## UAP1, UDP-N-acetylglucosamine pyrophosphorylase 1 in Bos taurus [F1MJP7]

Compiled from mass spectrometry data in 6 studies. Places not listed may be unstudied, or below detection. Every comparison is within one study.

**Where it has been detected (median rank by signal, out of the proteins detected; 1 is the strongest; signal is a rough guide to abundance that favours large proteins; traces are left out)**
* submandibular gland | #340 of 3100 (1 study)
* cumulus cells | #850 of 2100 (1 study)
* sperm | #1700 of 2500 (1 study)
* MDBK cells (Bos taurus with Caprine alphaherpesvirus 1) | #2000 of 3100 (1 study)
* MDBK cells | #2100 of 3100 (1 study)
* myoblasts | #2700 of 4800 (1 study)
* granulosa cells | #2600 of 4100 (1 study)